**Carbonic anhydrase (CA3A), Gallus gallus**

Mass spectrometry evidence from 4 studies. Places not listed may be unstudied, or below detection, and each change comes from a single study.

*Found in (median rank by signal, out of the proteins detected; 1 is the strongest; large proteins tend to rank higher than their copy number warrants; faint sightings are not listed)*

breast muscle [rank 230 of 840 (2 studies, 94 to 360)]
skeletal muscle [rank 540 of 1000 (1 study)]

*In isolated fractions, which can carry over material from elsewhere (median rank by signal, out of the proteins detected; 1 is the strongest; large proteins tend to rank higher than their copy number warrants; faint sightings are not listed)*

pectoralis major muscle, sarcoplasmic reticulum [rank 120 of 1700 (1 study)]